lysP – Lysine-specific permease in Staphylococcus aureus [A0A0H2XJI8]

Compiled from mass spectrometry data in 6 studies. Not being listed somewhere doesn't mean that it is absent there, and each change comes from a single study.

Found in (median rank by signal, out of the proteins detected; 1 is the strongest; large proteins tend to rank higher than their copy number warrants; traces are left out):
- cultured cells	#940 of 1400 (4 studies, 740 to 1100)

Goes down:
- crizotinib (0.5x MIC, 2 h) vs untreated — S. aureus Newman cultured in TSB — 2.3× (n=3)
- 6 µM L15 (5 h) vs DMSO — Staphylococcus aureus USA300 Lac (JE2) cells — 1.5× (n=4)
- 16 h vs 3 h of growth — cells of Staphylococcus aureus USA300 LAC grown in TSB — 1.6× (n=4)
- cefazolin (16 µg/mL) vs untreated — Staphylococcus aureus USA300 JE2 cultures in BHI broth — 2.9× (n=3)